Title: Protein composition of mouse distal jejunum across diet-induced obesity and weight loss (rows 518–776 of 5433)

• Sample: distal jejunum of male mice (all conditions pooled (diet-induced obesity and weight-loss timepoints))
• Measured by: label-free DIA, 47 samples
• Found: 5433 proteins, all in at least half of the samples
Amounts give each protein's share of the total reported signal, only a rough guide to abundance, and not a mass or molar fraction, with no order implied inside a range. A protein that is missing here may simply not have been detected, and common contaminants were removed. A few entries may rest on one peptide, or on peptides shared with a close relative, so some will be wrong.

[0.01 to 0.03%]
Aamdc; Abcb6; Acad10; Acadl; Acta1; Actb; Acyp1; Adk; Ahcyl2; Aifm1; Akr1a1; Akr1b7; Aldh1a7; Aldh4a1; Aldh5a1; Aldh9a1; Ap1g1; Ap2s1; Apmap; Apob; Arl1; Arpc2; Asl; Aspn; Atp2a1.
Atp5f1c; Atp5mg; Atp5pb; Atp6v0c; B2m; Bak1; Blmh; C3; Ca2; Caprin1; Casp3; Casp6; Cct4; Cct8; Cd36; Cd38; Cd44; Cd47; Ces1c; Ces1d; Cfl1; Ciapin1; Ckb; Clip2; Cltc.
Cmbl; Col5a2; Copa; Copb1; Cope; Coro1b; Coro1c; Cpt2; Crip1; Csnk2b; Ctsb; Cuta; Cxadr; Cyp2c37; Cyp2d26; Dad1; Ddhd2; Dmbt1; Dpep1; Dsg2; Dstn; Eci1; Efhd2; Eif2s1; Eif4a2.
Eif5a; Elf2; Ephx1; Ephx2; Ermp1; Erp44; Esd; Fabp4; Fabp5; Fahd1; Fasn; Fbp1; Fgb; Fgg; Fmo2; Ganab; Gatd3; Gc; Gdi1; Ggt1; Gk; Glb1; Glod4; Gmppb; Gnaq.
Gpt; Gss; Gstm3; Gzma; H2-D1; H2-T3; H2az1/H2az2; Hadha; Hadhb; Hagh; Hars1; Hexa; Hnrnpk; Hsd17b4; Hsp90b1; Iap; Ighg2b; Impdh2; Isg15; Itga1; Itga5; Itga6; Itgav; Itgb4; Ivd.
Kctd12; Kiaa0319l; Kpnb1; Krt7; Lamb2; Lbr; Ldhb; Lgals3bp; Lipa; Lrp1; Lrrc59; Lxn; Lypla1; M6pr; Mal2; Mcam; Mdp1; Mfap4; Mien1; Mif; Mlec; Mt-Cyb; Mtco1; Mtco2; Mtnd4.
Mug1; Myg1; Myh14; Myl1; Myo1d; Myo7b; Naca; Naga; Ncstn; Ndufa10; Ndufa11; Ndufs2; Ndufs3; Ndufv1; Ndufv2; Nif3l1; Ninl; Nipsnap2; Nomo1; Npepl1; Nudc; Ociad2; Ogn; Ig kappa chain V-II region 7S34.1 (P01630); Ig heavy chain V region MOPC 47A (P01786).
Ig gamma-2A chain C region secreted form (P01864); Park7; Pbld2; Pdcd6; Pdlim3; Pef1; Piezo2; Pitpnb; Plbd1; Plec; Pnliprp1; Pnliprp2; Por; Ppa1; Ppp2ca; Ppp5c; Ppt1; Psmb9; Ptgr1; Ptgs1; Pycr3; Pygm; Rab5c; Rap1a; Reg1.
Rgn; Rida; Rnh1; Rpl10; Rpl21; Rpl23; Rpl24; Rpl3; Rpl31; Rpl38; Rpl5; Rpl8; Rpl9; Rps17; Rps20; Rps24; Rps3a; Rps4x; Rps5; S100a10; S100a11; Scarb2; Sdhd; Serpina1b; Serpina1e.
Serpina3m; Sf3b3; Sgpl1; Shmt1; Slc25a24; Slc44a4; Spcs3; Sptan1; Sri; Srsf7; Sycn; Syncrip; Syngr2; Teddm1a; Thop1; Tinagl1; Tm9sf3; Tmem43; Tomm40; Top2b; Tpr; Tubb5; Txnl1; U2af2; Uba1.
Ube2l3; Ugdh; Ugp2; Ugt1a7; Uqcr10; Uqcrq; Vps26a; Ywhag; Ywhaq.